# SRRD, SRR1-like protein in Homo sapiens

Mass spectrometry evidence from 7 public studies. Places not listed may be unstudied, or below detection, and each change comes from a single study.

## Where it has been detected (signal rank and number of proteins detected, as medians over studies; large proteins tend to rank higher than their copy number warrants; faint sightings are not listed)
• germinal vesicle oocytes  rank 4100 of 6000 (1 study)

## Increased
• elesclomol with CuCl2 vs vehicle (DMSO), in human HT-1080 fibrosarcoma cells: 1.3x (n=3)

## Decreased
• day 2 vs day 0 of neuronal differentiation, in H9 human embryonic stem cells differentiating into induced neurons by NGN2 induction: 1.7x (n=2)
• day 4 vs day 0 of neuronal differentiation, in H9 human embryonic stem cells differentiating into induced neurons by NGN2 induction: 1.6x (n=2)
• day 6 vs day 0 of neuronal differentiation, in H9 human embryonic stem cells differentiating into induced neurons by NGN2 induction: 1.8x (n=2)
• day 8 vs day 0 of neuronal differentiation, in H9 human embryonic stem cells differentiating into induced neurons by NGN2 induction: 1.8x (n=2); this study has 2 more such comparisons
• iPSC 201B7 vs parental dermal fibroblasts, in human induced pluripotent stem cells 201B7 vs human dermal fibroblasts HDF1388 in culture: 2x (n=3)
• ALKAL2 with lorlatinib vs ALKAL2 alone, 24 h, in human NB1 neuroblastoma cells: 1.7x (n=2)
• IFN-γ (48 h) vs no IFN-γ, both with PTP4A1 siRNA, in human NCI-H1944 lung adenocarcinoma cells: 1.3x (n=3)
• 5 uM brequinar (24 h) vs DMSO, in human PaTu-8988T pancreatic cancer cells: 1.5x (n=3)